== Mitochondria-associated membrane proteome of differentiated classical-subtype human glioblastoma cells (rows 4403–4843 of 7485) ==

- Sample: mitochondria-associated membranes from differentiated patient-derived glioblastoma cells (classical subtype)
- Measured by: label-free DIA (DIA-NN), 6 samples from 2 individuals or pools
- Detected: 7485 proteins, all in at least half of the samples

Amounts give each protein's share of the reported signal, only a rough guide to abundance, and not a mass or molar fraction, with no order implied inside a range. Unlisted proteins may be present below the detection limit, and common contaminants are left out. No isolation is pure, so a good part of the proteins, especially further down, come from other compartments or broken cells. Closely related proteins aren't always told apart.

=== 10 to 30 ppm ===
gene	name	usual_location
AARS1	Alanine--tRNA ligase, cytoplasmic	cytoplasm and nucleus
ACTR10	Actin-related protein 10	cytoplasm and cytoskeleton
ADAMTS1	A disintegrin and metalloproteinase with thrombospondin motifs 1	secreted and extracellular space
ADCK5	Uncharacterized aarF domain-containing protein kinase 5	membrane
ADCY3	Adenylate cyclase type 3	cell membrane and cytoplasm
ADCY7	Adenylate cyclase type 7	membrane
AGAP3	Arf-GAP with GTPase, ANK repeat and PH domain-containing protein 3	cytoplasm
AGO2	Protein argonaute-2	cytoplasm and p-body
AHDC1	Transcription factor Gibbin	nucleus and chromosome
AIFM2	Ferroptosis suppressor protein 1	lipid droplet and cell membrane
AKAP8L	A-kinase anchor protein 8-like	nucleus and pml body
ANAPC1	Anaphase-promoting complex subunit 1	
ANAPC2	Anaphase-promoting complex subunit 2	
ANAPC5	Anaphase-promoting complex subunit 5	nucleus and cytoplasm
ANK1	Ankyrin-1	cytoplasm and cytoskeleton
AP1S1	AP-1 complex subunit sigma-1A	Golgi and cytoplasmic vesicle membrane
ARFGEF1	Brefeldin A-inhibited guanine nucleotide-exchange protein 1	cytoplasm and perinuclear region
ARHGAP10	Rho GTPase-activating protein 10	cytoplasm and perinuclear region
ARHGAP23	Rho GTPase-activating protein 23	
ARHGAP5	Rho GTPase-activating protein 5	cytoplasm and cell membrane
ARID4A	AT-rich interactive domain-containing protein 4A	nucleus
ARSK	Arylsulfatase K	secreted and lysosome
ARVCF	Splicing regulator ARVCF	cell junction and adherens junction
ASAP1	Arf-GAP with SH3 domain, ANK repeat and PH domain-containing protein 1	cytoplasm and membrane
ASPSCR1	Tether containing UBX domain for GLUT4	endomembrane system and endoplasmic reticulum
ATF2	Cyclic AMP-dependent transcription factor ATF-2	nucleus and cytoplasm
ATG3	Ubiquitin-like-conjugating enzyme ATG3	cytoplasm
ATP11A	Phospholipid-transporting ATPase IH	cell membrane and early endosome
ATP13A3	Polyamine-transporting ATPase 13A3	recycling endosome membrane and early endosome membrane
ATP6V1F	V-type proton ATPase subunit F	cytoplasmic vesicle and secretory vesicle
AURKAIP1	Small ribosomal subunit protein mS38	mitochondrion and nucleus
B3GNT9	UDP-GlcNAc:betaGal beta-1,3-N-acetylglucosaminyltransferase 9	Golgi
B4GALNT1	Beta-1,4 N-acetylgalactosaminyltransferase 1	Golgi
BANP	Protein BANP	nucleus and cytoplasm
BCCIP	BRCA2 and CDKN1A-interacting protein	nucleus and cytoplasm
BORCS6	BLOC-1-related complex subunit 6	lysosome
BRD1	Bromodomain-containing protein 1	nucleus and chromosome
BRD8	Bromodomain-containing protein 8	nucleus
BRK1	Protein BRICK1	cytoplasm and cytoskeleton
BTN3A2	Butyrophilin subfamily 3 member A2	cell membrane
CALHM2	Calcium homeostasis modulator protein 2	cell membrane
CALHM5	Calcium homeostasis modulator protein 5	membrane
CAP2	Adenylyl cyclase-associated protein 2	cell membrane
CBX8	Chromobox protein homolog 8	nucleus
CCDC167	Coiled-coil domain-containing protein 167	membrane
CCDC50	Coiled-coil domain-containing protein 50	cytoplasm
CCDC59	Thyroid transcription factor 1-associated protein 26	nucleus
CCDC6	Coiled-coil domain-containing protein 6	cytoplasm and cytoskeleton
CCDC71	Coiled-coil domain-containing protein 71	
CCM2	Cerebral cavernous malformations 2 protein	cytoplasm
CCNB2	G2/mitotic-specific cyclin-B2	
CCNH	Cyclin-H	nucleus
CCNK	Cyclin-K	nucleus
CCZ1B/CCZ1	Vacuolar fusion protein CCZ1 homolog B	lysosome
CDK7	Cyclin-dependent kinase 7	nucleus and cytoplasm
CDYL	Chromodomain Y-like protein	nucleus and chromosome
CELSR3	Cadherin EGF LAG seven-pass G-type receptor 3	cell membrane
CENPH	Centromere protein H	nucleus and chromosome
CENPN	Centromere protein N	nucleus and chromosome
CENPU	Centromere protein U	cytoplasm and nucleus
CEP120	Centrosomal protein of 120 kDa	cytoplasm and cytoskeleton
CEP131	Centrosomal protein of 131 kDa	cytoplasm and cytoskeleton
CEP43	Centrosomal protein 43	cytoplasm and cytoskeleton
CHD7	Chromodomain-helicase-DNA-binding protein 7	nucleus and nucleolus
CIP2A	Protein CIP2A	cytoplasm and chromosome
CKAP2	Cytoskeleton-associated protein 2	cytoplasm and cytoskeleton
CLU	Clusterin	secreted and cytoplasm
CMC4	Cx9C motif-containing protein 4	mitochondrion
CMTM3	CKLF-like MARVEL transmembrane domain-containing protein 3	membrane
CNNM2	Metal transporter CNNM2	cell membrane
CNOT10	CCR4-NOT transcription complex subunit 10	cytoplasm and nucleus
CNOT11	CCR4-NOT transcription complex subunit 11	cytoplasm and nucleus
COG1	Conserved oligomeric Golgi complex subunit 1	Golgi
COG5	Conserved oligomeric Golgi complex subunit 5	cytoplasm and cytosol
COG8	Conserved oligomeric Golgi complex subunit 8	Golgi
COX16	Cytochrome c oxidase assembly protein COX16 homolog, mitochondrial	mitochondrion
COX7C	Cytochrome c oxidase subunit 7C, mitochondrial	mitochondrion
CSGALNACT2	Chondroitin sulfate N-acetylgalactosaminyltransferase 2	Golgi
CSNK1G1	Casein kinase I isoform gamma-1	cytoplasm
CST3	Cystatin-C	secreted
CSTB	Cystatin-B	cytoplasm and nucleus
D2HGDH	D-2-hydroxyglutarate dehydrogenase, mitochondrial	mitochondrion
DAXX	Death domain-associated protein 6	cytoplasm and nucleus
DDO	D-aspartate oxidase	peroxisome and cytoplasm
DDX31	ATP-dependent DNA helicase DDX31	nucleus and nucleolus
DENND10	DENN domain-containing protein 10	late endosome
DENND6A	Protein DENND6A	recycling endosome and cytoplasm
DGUOK	Deoxyguanosine kinase, mitochondrial	mitochondrion
DHX33	ATP-dependent RNA helicase DHX33	nucleus and nucleolus
DKK1	Dickkopf-related protein 1	secreted
DNAJC14	DnaJ homolog subfamily C member 14	endoplasmic reticulum
DOCK11	Dedicator of cytokinesis protein 11	
DPP3	Dipeptidyl peptidase 3	cytoplasm and cytosol
DPP7	Dipeptidyl peptidase 2	lysosome and cytoplasmic vesicle
DUS2	tRNA-dihydrouridine(20) synthase [NAD(P)+]-like	cytoplasm and endoplasmic reticulum
DYNC2H1	Cytoplasmic dynein 2 heavy chain 1	cytoplasm and cytoskeleton
DYRK1A	Dual specificity tyrosine-phosphorylation-regulated kinase 1A	nucleus
DYSF	Dysferlin	cell membrane and sarcolemma
ECM1	Extracellular matrix protein 1	secreted and extracellular space
EDC3	Enhancer of mRNA-decapping protein 3	cytoplasm and p-body
EEFSEC	Selenocysteine-specific elongation factor	cytoplasm and nucleus
EFL1	Elongation factor-like GTPase 1	
EIF2AK3	Eukaryotic translation initiation factor 2-alpha kinase 3	endoplasmic reticulum
EIF2B3	Translation initiation factor eIF2B subunit gamma	cytoplasm and cytosol
EIPR1	EARP and GARP complex-interacting protein 1	Golgi
ENTPD7	Ectonucleoside triphosphate diphosphohydrolase 7	cytoplasmic vesicle membrane
EPHA4	Ephrin type-A receptor 4	cell membrane and cell projection
EPHB1	Ephrin type-B receptor 1	cell membrane and early endosome membrane
EPS15	Epidermal growth factor receptor substrate 15	cytoplasm and cell membrane
ERCC6L	DNA excision repair protein ERCC-6-like	chromosome and centromere
ERICH5	Glutamate-rich protein 5	
ERO1B	ERO1-like protein beta	endoplasmic reticulum
ESF1	ESF1 homolog	nucleus and nucleolus
EXOSC2	Exosome complex component RRP4	cytoplasm and nucleus
EXOSC6	Exosome complex component MTR3	cytoplasm and nucleus
EXOSC7	Exosome complex component RRP42	nucleus and nucleolus
EXOSC8	Exosome complex component RRP43	cytoplasm and nucleus
EXT1	Exostosin-1	Golgi and endoplasmic reticulum
EZH1	Histone-lysine N-methyltransferase EZH1	nucleus
FAM114A1	Protein NOXP20	cytoplasm
FAM114A2	Protein FAM114A2	
FAM120C	Constitutive coactivator of PPAR-gamma-like protein 2	
FASTKD1	FAST kinase domain-containing protein 1, mitochondrial	mitochondrion
FASTKD3	FAST kinase domain-containing protein 3, mitochondrial	mitochondrion
FBLIM1	Filamin-binding LIM protein 1	cell junction and focal adhesion
FCGRT	IgG receptor FcRn large subunit p51	cell membrane and endosome membrane
FCHO2	F-BAR domain only protein 2	membrane and clathrin-coated pit
FKBP14	Peptidyl-prolyl cis-trans isomerase FKBP14	endoplasmic reticulum
FKBP1A	Peptidyl-prolyl cis-trans isomerase FKBP1A	cytoplasm and cytosol
FKTN	Ribitol-5-phosphate transferase FKTN	Golgi and cytoplasm
FNBP1L	Formin-binding protein 1-like	cytoplasm and cytoskeleton
FOXRED2	FAD-dependent oxidoreductase domain-containing protein 2	endoplasmic reticulum
FURIN	Furin	Golgi and cell membrane
FYCO1	FYVE and coiled-coil domain-containing protein 1	cytoplasmic vesicle and autophagosome
GALNT12	Polypeptide N-acetylgalactosaminyltransferase 12	Golgi
GCLM	Glutamate--cysteine ligase regulatory subunit	
GMFB	Glia maturation factor beta	
GORAB	RAB6-interacting golgin	cytoplasm and Golgi
GORASP2	Golgi reassembly-stacking protein 2	Golgi and endoplasmic reticulum
GPD1L	Glycerol-3-phosphate dehydrogenase 1-like protein	cytoplasm
GPKOW	G-patch domain and KOW motifs-containing protein	nucleus
GPR108	Protein GPR108	Golgi
GPR180	Integral membrane protein GPR180	membrane
GPR39	G-protein coupled receptor 39	cell membrane
GSDMD	Gasdermin-D	cytoplasm and cytosol
GSTM3	Glutathione S-transferase Mu 3	cytoplasm
GTF2F1	General transcription factor IIF subunit 1	nucleus
GTF2H2/GTF2H2C	General transcription factor IIH subunit 2	nucleus
GTF2H3	General transcription factor IIH subunit 3	nucleus
HABP4	Intracellular hyaluronan-binding protein 4	nucleus and cytoplasm
HINT3	Adenosine 5'-monophosphoramidase HINT3	cytoplasm and nucleus
HMBOX1	Homeobox-containing protein 1	nucleus and cytoplasm
HMGN5	High mobility group nucleosome-binding domain-containing protein 5	nucleus
HPF1	Histone PARylation factor 1	chromosome and nucleus
HTATSF1	17S U2 SnRNP complex component HTATSF1	nucleus and chromosome
IL10RB	Interleukin-10 receptor subunit beta	membrane
IL17RA	Interleukin-17 receptor A	cell membrane and secreted
INTS11	Integrator complex subunit 11	nucleus and cytoplasm
INTS12	Integrator complex subunit 12	nucleus
INTS14	Integrator complex subunit 14	nucleus
INTS4	Integrator complex subunit 4	nucleus and cytoplasm
INTS8	Integrator complex subunit 8	nucleus and chromosome
IRF2BPL	Probable E3 ubiquitin-protein ligase IRF2BPL	nucleus
ISG15	Ubiquitin-like protein ISG15	cytoplasm and secreted
ISY1	Pre-mRNA-splicing factor ISY1 homolog	nucleus
JAK2	Tyrosine-protein kinase JAK2	endomembrane system and cytoplasm
KAT14	Cysteine-rich protein 2-binding protein	nucleus and cytoplasm
KAT6A	Histone acetyltransferase KAT6A	nucleus and nucleolus
KCTD3	BTB/POZ domain-containing protein KCTD3	cell membrane
KDELR3	ER lumen protein-retaining receptor 3	endoplasmic reticulum and Golgi
KIFBP	KIF-binding protein	cytoplasm and cytoskeleton
KMT2C	Histone-lysine N-methyltransferase 2C	nucleus
LACTB2	Endoribonuclease LACTB2	mitochondrion
LARP4B	La-related protein 4B	cytoplasm and cytosol
LARP7	La-related protein 7	nucleus and nucleoplasm
LDAH	Lipid droplet-associated hydrolase	lipid droplet and endoplasmic reticulum
LIG1	DNA ligase 1	nucleus
LIG4	DNA ligase 4	nucleus
LLPH	Protein LLP homolog	nucleus and nucleolus
LPP	Lipoma-preferred partner	nucleus and cytoplasm
LRIG1	Leucine-rich repeats and immunoglobulin-like domains protein 1	cell membrane
LRRFIP1	Leucine-rich repeat flightless-interacting protein 1	nucleus and cytoplasm
LSAMP	Limbic system-associated membrane protein	cell membrane
LSM14B	Protein LSM14 homolog B	cytoplasm and cytoplasmic ribonucleoprotein granule
LY75	Lymphocyte antigen 75	membrane
LYPLA2	Acyl-protein thioesterase 2	cytoplasm
LZTS1	Leucine zipper putative tumor suppressor 1	cytoplasm and cell membrane
MAGI1	Membrane-associated guanylate kinase, WW and PDZ domain-containing protein 1	cell junction and tight junction
MAN1A1	Mannosyl-oligosaccharide 1,2-alpha-mannosidase IA	Golgi
MANBA	Beta-mannosidase	lysosome
MAP4K5	Mitogen-activated protein kinase kinase kinase kinase 5	cytoplasm
MAU2	MAU2 chromatid cohesion factor homolog	nucleus and nucleoplasm
MAZ	Myc-associated zinc finger protein	nucleus
MCC	Colorectal mutant cancer protein	cell membrane and cell projection
MDGA1	MAM domain-containing glycosylphosphatidylinositol anchor protein 1	cell membrane
MED12	Mediator of RNA polymerase II transcription subunit 12	nucleus
MED15	Mediator of RNA polymerase II transcription subunit 15	cytoplasm and nucleus
MED23	Mediator of RNA polymerase II transcription subunit 23	nucleus
MELTF	Melanotransferrin	cell membrane
METTL17	Ribosome assembly protein METTL17, mitochondrial	mitochondrion
MFSD5	Molybdate-anion transporter	cell membrane
MGAT5	Alpha-1,6-mannosylglycoprotein 6-beta-N-acetylglucosaminyltransferase A	Golgi and secreted
MGST2	Microsomal glutathione S-transferase 2	endoplasmic reticulum and microsome membrane
MIB1	E3 ubiquitin-protein ligase MIB1	cytoplasm and cytoskeleton
MIDEAS	Mitotic deacetylase-associated SANT domain protein	nucleus
MIS18BP1	Mis18-binding protein 1	nucleus and chromosome
MIX23	Protein MIX23	
MLYCD	Malonyl-CoA decarboxylase, mitochondrial	cytoplasm and mitochondrion
MMACHC	Cyanocobalamin reductase / alkylcobalamin dealkylase	cytoplasm and cytosol
MMP2	72 kDa type IV collagenase	secreted and extracellular space
MMS19	MMS19 nucleotide excision repair protein homolog	nucleus and cytoplasm
MPPE1	Metallophosphoesterase 1	endoplasmic reticulum
MRPS21	Small ribosomal subunit protein bS21m	mitochondrion
MSI2	RNA-binding protein Musashi homolog 2	cytoplasm
MSRB2	Methionine-R-sulfoxide reductase B2, mitochondrial	mitochondrion
MT-CYB	Cytochrome b	mitochondrion
MTF2	Metal-response element-binding transcription factor 2	nucleus
MTFMT	Methionyl-tRNA formyltransferase, mitochondrial	mitochondrion
MTG2	Mitochondrial ribosome-associated GTPase 2	mitochondrion
MTMR1	Phosphatidylinositol-3-phosphate phosphatase MTMR1	cell membrane and cytoplasm
MTNAP1	Mitochondrial nucleoid-associated protein 1	mitochondrion
MTO1	5-taurinomethyluridine-[tRNA] synthase subunit MTO1, mitochondrial	mitochondrion
NAGPA	N-acetylglucosamine-1-phosphodiester alpha-N-acetylglucosaminidase	Golgi
NCAPD3	Condensin-2 complex subunit D3	nucleus
NCBP2AS2	Protein NCBP2AS2	
NCBP3	Nuclear cap-binding protein subunit 3	nucleus and cytoplasm
NCOR2	Nuclear receptor corepressor 2	nucleus
NDUFAB1	Acyl carrier protein, mitochondrial	mitochondrion
NDUFAF5	Arginine-hydroxylase NDUFAF5, mitochondrial	mitochondrion
NECAP1	Adaptin ear-binding coat-associated protein 1	cytoplasmic vesicle and clathrin-coated vesicle membrane
NEDD4L	E3 ubiquitin-protein ligase NEDD4-like	cytoplasm and Golgi
NELFA	Negative elongation factor A	nucleus
NEO1	Neogenin	cell membrane
NFASC	Neurofascin	cell membrane and cell junction
NFKB1	Nuclear factor NF-kappa-B p105 subunit	cytoplasm and nucleus
NGDN	Neuroguidin	nucleus and nucleolus
NHS	Actin remodeling regulator NHS	apical cell membrane and cell projection
NLE1	Notchless protein homolog 1	nucleus and nucleolus
NOB1	RNA-binding protein NOB1	nucleus
NR1H2	Oxysterols receptor LXR-beta	nucleus
NR2F1	COUP transcription factor 1	nucleus
NRDC	Nardilysin	mitochondrion and cell projection
NSD1	Histone-lysine N-methyltransferase, H3 lysine-36 specific	nucleus and chromosome
NSMCE1	Non-structural maintenance of chromosomes element 1 homolog	nucleus and chromosome
NSMCE2	E3 SUMO-protein ligase NSE2	nucleus and chromosome
NSUN5	28S rRNA (cytosine-C(5))-methyltransferase	nucleus and nucleolus
NUFIP2	FMR1-interacting protein NUFIP2	nucleus and cytoplasm
NVL	Nuclear valosin-containing protein-like	nucleus and nucleoplasm
PALM	Paralemmin-1	cell membrane and cell projection
PAX6	Paired box protein Pax-6	nucleus
PAXBP1	PAX3- and PAX7-binding protein 1	nucleus
PCIF1	mRNA (2'-O-methyladenosine-N(6)-)-methyltransferase	nucleus
PDCD1LG2	Programmed cell death 1 ligand 2	secreted and endomembrane system
PDCD2L	Programmed cell death protein 2-like	
PDF	Peptide deformylase, mitochondrial	mitochondrion
PDSS2	All trans-polyprenyl-diphosphate synthase PDSS2	mitochondrion
PEX26	Peroxisome assembly protein 26	peroxisome
PFKM	ATP-dependent 6-phosphofructokinase, muscle type	cytoplasm
PHF12	PHD finger protein 12	nucleus
PHLDA1	Pleckstrin homology-like domain family A member 1	cytoplasm and cytoplasmic vesicle
PI4K2B	Phosphatidylinositol 4-kinase type 2-beta	cytoplasm and cytosol
PIGA	Phosphatidylinositol N-acetylglucosaminyltransferase subunit A	endoplasmic reticulum
PIGQ	Phosphatidylinositol N-acetylglucosaminyltransferase subunit Q	membrane
PITPNB	Phosphatidylinositol transfer protein beta isoform	Golgi and endoplasmic reticulum
PKN3	Serine/threonine-protein kinase N3	nucleus and cytoplasm
PLAUR	Urokinase plasminogen activator surface receptor	cell membrane and cell projection
PLBD1	Phospholipase B-like 1	lysosome
PLCB1	1-phosphatidylinositol 4,5-bisphosphate phosphodiesterase beta-1	nucleus and cytoplasm
PLCB4	1-phosphatidylinositol 4,5-bisphosphate phosphodiesterase beta-4	cell membrane
PLEKHA4	Pleckstrin homology domain-containing family A member 4	cytoplasm and membrane
PLPP2	Phospholipid phosphatase 2	membrane and cell membrane
PLPP3	Phospholipid phosphatase 3	cell membrane and basolateral cell membrane
PLPP6	Polyisoprenoid diphosphate/phosphate phosphohydrolase PLPP6	endoplasmic reticulum and nucleus
PMEPA1	Protein TMEPAI	early endosome membrane and Golgi
POMT2	Protein O-mannosyl-transferase 2	endoplasmic reticulum
PPIE	Peptidyl-prolyl cis-trans isomerase E	nucleus
PPP1R21	Protein phosphatase 1 regulatory subunit 21	early endosome
PPP2R2A	Serine/threonine-protein phosphatase 2A 55 kDa regulatory subunit B alpha isoform	
PRDM10	PR domain zinc finger protein 10	nucleus
PRDM15	PR domain zinc finger protein 15	nucleus
PRKCI	Protein kinase C iota type	cytoplasm and membrane
PSAT1	Phosphoserine aminotransferase	
PSD3	PH and SEC7 domain-containing protein 3	cell membrane and cell projection
PSMB1	Proteasome subunit beta type-1	cytoplasm and nucleus
PSMB6	Proteasome subunit beta type-6	cytoplasm and nucleus
PWWP2A	PWWP domain-containing protein 2A	nucleus
PXK	PX domain-containing protein kinase-like protein	cytoplasm and cell membrane
PXN	Paxillin	cytoplasm and cytoskeleton
RAB30	Ras-related protein Rab-30	membrane and Golgi
RAB43	Ras-related protein Rab-43	cytoplasmic vesicle and phagosome
RAB4B	Ras-related protein Rab-4B	cell membrane and early endosome membrane
RAF1	RAF proto-oncogene serine/threonine-protein kinase	cytoplasm and cell membrane
RASA1	Ras GTPase-activating protein 1	cytoplasm
RBFA	Putative ribosome-binding factor A, mitochondrial	mitochondrion
RBM12B	RNA-binding protein 12B	
RBM45	RNA-binding protein 45	cytoplasm and nucleus
RBM5	RNA-binding protein 5	nucleus
RBX1	E3 ubiquitin-protein ligase RBX1	cytoplasm and nucleus
RCOR3	REST corepressor 3	nucleus
RETREG1	Reticulophagy regulator 1	Golgi and endoplasmic reticulum
REXO4	RNA exonuclease 4	nucleus and nucleolus
RFFL	E3 ubiquitin-protein ligase rififylin	cytoplasm and cytosol
RHOJ	Rho-related GTP-binding protein RhoJ	cell membrane
RLF	Zinc finger protein Rlf	nucleus
RNASEH2A	Ribonuclease H2 subunit A	nucleus
RNF150	RING finger protein 150	membrane
RNMT	mRNA cap guanine-N(7) methyltransferase	nucleus
RPL22L1	Ribosomal protein eL22-like	
RPL26L1	Ribosomal protein uL24-like	
RPS6KA4	Ribosomal protein S6 kinase alpha-4	nucleus
RRAGA	Ras-related GTP-binding protein A	cytoplasm and nucleus
RSBN1L	Lysine-specific demethylase RSBN1L	nucleus
RSL24D1	Probable ribosome biogenesis protein RLP24	nucleus and nucleolus
SAMD1	Sterile alpha motif domain-containing protein 1	nucleus and chromosome
SAMD4B	Protein Smaug homolog 2	cytoplasm and nucleus
SAR1B	Small COPII coat GTPase SAR1B	endoplasmic reticulum and Golgi
SCAF11	Protein SCAF11	nucleus
SCAP	Sterol regulatory element-binding protein cleavage-activating protein	endoplasmic reticulum and Golgi
SCARF2	Scavenger receptor class F member 2	membrane
SDK1	Protein sidekick-1	cell membrane and synapse
SEC14L1	SEC14-like protein 1	cytoplasm and Golgi
SEC61A2	Protein transport protein Sec61 subunit alpha isoform 2	endoplasmic reticulum
SELENOF	Selenoprotein F	endoplasmic reticulum
SEMA3A	Semaphorin-3A	secreted
SEMA4C	Semaphorin-4C	postsynaptic density membrane and cytoplasmic vesicle
SENP1	Sentrin-specific protease 1	nucleus and cytoplasm
SETD3	Actin-histidine N-methyltransferase	cytoplasm and nucleus
SGCE	Epsilon-sarcoglycan	cell membrane and sarcolemma
SGF29	SAGA-associated factor 29	nucleus
SLC11A2	Natural resistance-associated macrophage protein 2	early endosome membrane and apical cell membrane
SLC23A2	Solute carrier family 23 member 2	cell membrane
SLC25A35	Solute carrier family 25 member 35	mitochondrion
SLC2A12	Solute carrier family 2, facilitated glucose transporter member 12	cell membrane and endomembrane system
SLC35A1	CMP-sialic acid transporter	Golgi
SLC35B3	Adenosine 3'-phospho 5'-phosphosulfate transporter 2	Golgi
SLC37A4	Glucose-6-phosphate exchanger SLC37A4	endoplasmic reticulum
SLFN11	Schlafen family member 11	nucleus and chromosome
SLIT2	Slit homolog 2 protein	secreted
SMAD4	Mothers against decapentaplegic homolog 4	cytoplasm and nucleus
SNAP25	Synaptosomal-associated protein 25	cytoplasm and perinuclear region
SNAP29	Synaptosomal-associated protein 29	cytoplasm and Golgi
SNTB1	Beta-1-syntrophin	cell membrane and sarcolemma
SNX12	Sorting nexin-12	membrane
SNX33	Sorting nexin-33	cytoplasm and cytosol
SPART	Spartin	cytoplasm and midbody
SPATA20	Spermatogenesis-associated protein 20	secreted
SREBF2	Sterol regulatory element-binding protein 2	endoplasmic reticulum and Golgi
SREK1	Splicing regulatory glutamine/lysine-rich protein 1	nucleus
SRGAP1	SLIT-ROBO Rho GTPase-activating protein 1	
ST3GAL4	CMP-N-acetylneuraminate-beta-galactosamide-alpha-2,3-sialyltransferase 4	Golgi and secreted
STK38	Serine/threonine-protein kinase 38	nucleus and cytoplasm
STMN1	Stathmin	cytoplasm and cytoskeleton
SUGT1	Protein SGT1 homolog	cytoplasm and nucleus
SUPT6H	Transcription elongation factor SPT6	nucleus
SVIP	Small VCP/p97-interacting protein	membrane and smooth endoplasmic reticulum membrane
SYNE3	Nesprin-3	nucleus and rough endoplasmic reticulum
SYNGR3	Synaptogyrin-3	cytoplasmic vesicle and secretory vesicle
TAF10	Transcription initiation factor TFIID subunit 10	nucleus
TAF5L	TAF5-like RNA polymerase II p300/CBP-associated factor-associated factor 65 kDa subunit 5L	nucleus
TBC1D20	TBC1 domain family member 20	membrane
TBC1D24	TBC1 domain family member 24	cell membrane and cytoplasm
TCAIM	T-cell activation inhibitor, mitochondrial	mitochondrion
TCF20	Transcription factor 20	nucleus
TELO2	Telomere length regulation protein TEL2 homolog	cytoplasm and membrane
TIMM10	Mitochondrial import inner membrane translocase subunit Tim10	mitochondrion
TIMM9	Mitochondrial import inner membrane translocase subunit Tim9	mitochondrion
TMCC1	Transmembrane and coiled-coil domains protein 1	endoplasmic reticulum
TMEM104	Transmembrane protein 104	membrane
TMEM120B	Transmembrane protein 120B	nucleus
TMEM126B	Complex I assembly factor TMEM126B, mitochondrial	mitochondrion
TMEM177	Transmembrane protein 177	mitochondrion
TMEM222	Transmembrane protein 222	membrane and cell projection
TMEM41A	Transmembrane protein 41A	membrane
TMEM63A	Mechanosensitive cation channel TMEM63A	lysosome and early endosome membrane
TMEM87B	Transmembrane protein 87B	Golgi
TMEM94	Transmembrane protein 94	endoplasmic reticulum
TMOD1	Tropomodulin-1	cytoplasm and cytoskeleton
TMOD2	Tropomodulin-2	cytoplasm and cytoskeleton
TNS1	Tensin-1	cell surface and cell junction
TOX4	TOX high mobility group box family member 4	nucleus and chromosome
TPRG1L	Tumor protein p63-regulated gene 1-like protein	cytoplasmic vesicle and secretory vesicle
TRAM2	Translocating chain-associated membrane protein 2	membrane
TRAPPC10	Trafficking protein particle complex subunit 10	Golgi
TRIM21	E3 ubiquitin-protein ligase TRIM21	cytoplasm and cytoplasmic vesicle
TRIM24	Transcription intermediary factor 1-alpha	nucleus and cytoplasm
TRIP10	Cdc42-interacting protein 4	cytoplasm and cytoskeleton
TRIQK	Triple QxxK/R motif-containing protein	endoplasmic reticulum
TRMT112	Multifunctional methyltransferase subunit TRM112-like protein	nucleus and nucleoplasm
TRMT1L	tRNA (guanine(27)-N(2))-dimethyltransferase	nucleus and nucleolus
TTC7A	Tetratricopeptide repeat protein 7A	cytoplasm and cell membrane
TTF1	Transcription termination factor 1	nucleus and nucleolus
TTI1	TELO2-interacting protein 1 homolog	cytoplasm
TTK	Dual specificity protein kinase TTK	
TUBGCP4	Gamma-tubulin complex component 4	cytoplasm and cytoskeleton
TULP3	Tubby-related protein 3	nucleus and cell membrane
TWSG1	Twisted gastrulation protein homolog 1	secreted
TXNDC11	Thioredoxin domain-containing protein 11	endoplasmic reticulum
UBE2D3	Ubiquitin-conjugating enzyme E2 D3	cell membrane and endosome membrane
UBE2S	Ubiquitin-conjugating enzyme E2 S	
UBE2Z	Ubiquitin-conjugating enzyme E2 Z	cytoplasm and nucleus
UBE4A	Ubiquitin conjugation factor E4 A	cytoplasm
UBL5	Ubiquitin-like protein 5	cytoplasm and nucleus
UBN1	Ubinuclein-1	nucleus and nucleoplasm
UIMC1	BRCA1-A complex subunit RAP80	nucleus
UPF2	Regulator of nonsense transcripts 2	cytoplasm and perinuclear region
UROD	Uroporphyrinogen decarboxylase	cytoplasm and cytosol
USP3	Ubiquitin carboxyl-terminal hydrolase 3	nucleus and cytoplasm
USP46	Ubiquitin carboxyl-terminal hydrolase 46	cytoplasm
USP8	Ubiquitin carboxyl-terminal hydrolase 8	cytoplasm and nucleus
VPS29	Vacuolar protein sorting-associated protein 29	cytoplasm and membrane
VPS4B	Vacuolar protein sorting-associated protein 4B	late endosome membrane
WDR19	WD repeat-containing protein 19	cell projection and cilium
WDR26	WD repeat-containing protein 26	cytoplasm and nucleus
WNT5B	Protein Wnt-5b	secreted and extracellular space
XPNPEP1	Xaa-Pro aminopeptidase 1	cytoplasm and cytosol
YBEY	Endoribonuclease YbeY	nucleus
YIPF1	Protein YIPF1	Golgi and late endosome membrane
YIPF2	Protein YIPF2	Golgi and late endosome membrane
ZBED1	E3 SUMO-protein ligase ZBED1	nucleus and pml body
ZBTB11	Zinc finger and BTB domain-containing protein 11	nucleus and nucleolus
ZCCHC8	Zinc finger CCHC domain-containing protein 8	nucleus and nucleoplasm
ZCRB1	Zinc finger CCHC-type and RNA-binding motif-containing protein 1	nucleus and nucleoplasm
ZDHHC4	Palmitoyltransferase ZDHHC4	endoplasmic reticulum and Golgi
ZEB2	Zinc finger E-box-binding homeobox 2	nucleus and chromosome
ZFP91	E3 ubiquitin-protein ligase ZFP91	nucleus
ZHX1	Zinc fingers and homeoboxes protein 1	nucleus
ZHX2	Zinc fingers and homeoboxes protein 2	nucleus
ZKSCAN8	Zinc finger protein with KRAB and SCAN domains 8	nucleus
ZMIZ1	Zinc finger MIZ domain-containing protein 1	nucleus and nucleoplasm
ZMYM2	Zinc finger MYM-type protein 2	nucleus
ZNF184	Zinc finger protein 184	nucleus
ZNF346	Zinc finger protein 346	nucleus and nucleolus
ZNF451	E3 SUMO-protein ligase ZNF451	nucleus and pml body
ZNF516	Zinc finger protein 516	nucleus
ZNF579	Zinc finger protein 579	nucleus
ZNF593	Zinc finger protein 593	nucleus and nucleolus
ZNF618	Zinc finger protein 618	nucleus and chromosome
ZNF622	Cytoplasmic 60S subunit biogenesis factor ZNF622	cytoplasm and nucleus
ZNF768	Zinc finger protein 768	nucleus and chromosome
ZNF845	Zinc finger protein 845	nucleus
ZWILCH	Protein zwilch homolog	chromosome and centromere